npdA, NAD-dependent protein deacylase in Proteus mirabilis

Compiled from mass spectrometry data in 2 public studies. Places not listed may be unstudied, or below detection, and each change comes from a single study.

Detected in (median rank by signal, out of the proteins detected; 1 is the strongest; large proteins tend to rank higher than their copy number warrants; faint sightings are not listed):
biofilm (Proteus mirabilis with Enterococcus faecalis) [#1000 of 5000 (1 study)]
biofilm (Proteus mirabilis with Escherichia coli with Enterococcus faecalis) [#1100 of 5700 (1 study)]
biofilm (Proteus mirabilis with Escherichia coli) [#1100 of 5300 (1 study)]
cultured cells [#650 of 1700 (1 study)]